== Haloferax volcanii tpiA1 (triosephosphate isomerase) ==

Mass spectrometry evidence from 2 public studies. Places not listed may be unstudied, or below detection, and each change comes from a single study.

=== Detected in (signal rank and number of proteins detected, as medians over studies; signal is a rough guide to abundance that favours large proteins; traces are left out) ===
  cultured cells — rank 120 of 2200 (1 study)

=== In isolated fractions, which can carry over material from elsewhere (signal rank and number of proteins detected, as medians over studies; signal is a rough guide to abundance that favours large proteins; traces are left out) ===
  cultured cells, soluble fraction — rank 130 of 2200 (1 study)
  cultured cells, membranes — rank 240 of 2200 (1 study)